2-oxoglutarate reductase (CTHT_0028080) in Chaetomium thermophilum

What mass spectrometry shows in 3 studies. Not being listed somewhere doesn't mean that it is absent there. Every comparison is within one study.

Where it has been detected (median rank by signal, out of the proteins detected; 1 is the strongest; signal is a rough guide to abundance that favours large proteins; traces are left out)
  cultured cells  rank 280 of 5000 (1 study)
  mycelium  rank 370 of 3700 (1 study)

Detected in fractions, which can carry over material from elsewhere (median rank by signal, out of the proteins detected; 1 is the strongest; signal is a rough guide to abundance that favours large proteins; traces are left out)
  cultured cells, high-molecular-weight SEC fractions  rank 860 of 3000 (1 study)